**MARVEL domain-containing protein (CELE_M106.8) in Caenorhabditis elegans**

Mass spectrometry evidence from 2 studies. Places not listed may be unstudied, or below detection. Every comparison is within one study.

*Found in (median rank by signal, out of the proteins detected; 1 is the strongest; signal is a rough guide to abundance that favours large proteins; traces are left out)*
whole animal [#3700 of 6000 (1 study)]

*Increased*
tif-1A RNAi vs control RNAi at adult day 12, in whole adult Caenorhabditis elegans worms fed E. coli HT115: 1.5x (n=5)
adult day 12 vs adult day 2, both control RNAi, in whole adult Caenorhabditis elegans worms fed E. coli HT115: 1.7x (n=5)